## Pseudomonas aeruginosa PA0915, DUF1456 family protein

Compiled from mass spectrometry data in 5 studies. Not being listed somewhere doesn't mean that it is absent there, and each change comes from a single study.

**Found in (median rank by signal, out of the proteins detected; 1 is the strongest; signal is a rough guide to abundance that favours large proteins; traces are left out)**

* cultured cells; rank 1400 of 2500 (2 studies, 1400 to 1500)
* cultured cells (Pseudomonas aeruginosa with Pseudomonas phage WCHPA-P1); rank 2300 of 3400 (1 study)
* intracellular in epithelial cells (Pseudomonas aeruginosa with Homo sapiens); rank 2900 of 4200 (1 study)

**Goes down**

* carbenicillin (4 h) vs untreated 4 h control — Pseudomonas aeruginosa clinical isolate LESB58 grown in cation-adjusted Mueller-Hinton broth — 2× (n=4)

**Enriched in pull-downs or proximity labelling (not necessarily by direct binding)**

* heme probe IW02 vs DMSO — probe-labelled, biotin-enriched proteins from Pseudomonas aeruginosa PAO1 cells — 2.2× (n=4)